**H4C7 Histone H4, Canis lupus**

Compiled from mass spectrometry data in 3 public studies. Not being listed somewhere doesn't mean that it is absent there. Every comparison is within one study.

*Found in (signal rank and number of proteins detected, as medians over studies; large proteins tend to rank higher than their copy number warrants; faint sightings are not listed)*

- mammary tumor	#44 of 2000 (1 study)

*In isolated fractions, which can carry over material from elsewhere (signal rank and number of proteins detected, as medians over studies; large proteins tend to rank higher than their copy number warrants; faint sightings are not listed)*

- jejunum, mucus	#6 of 3500 (1 study)
- ileum, mucus	#7 of 3100 (1 study)
- cecum, mucus	#9 of 2700 (1 study)
- duodenum, mucus	#12 of 3300 (1 study)
- proximal colon, mucus	#14 of 3200 (1 study)
- distal colon, mucus	#19 of 3600 (1 study)
- cerebrospinal fluid, SEC fraction 4	#220 of 1100 (1 study)
- cerebrospinal fluid, SEC fraction 5	#290 of 1200 (1 study)

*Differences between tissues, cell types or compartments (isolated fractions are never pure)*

- SEC fraction 3 (EV-enriched) vs intact CSF, in pooled cerebrospinal fluid from dogs: 12× higher (n=3)
- SEC fraction 3 vs SEC fraction 4, in pooled cerebrospinal fluid from dogs: 3.1× lower (n=3)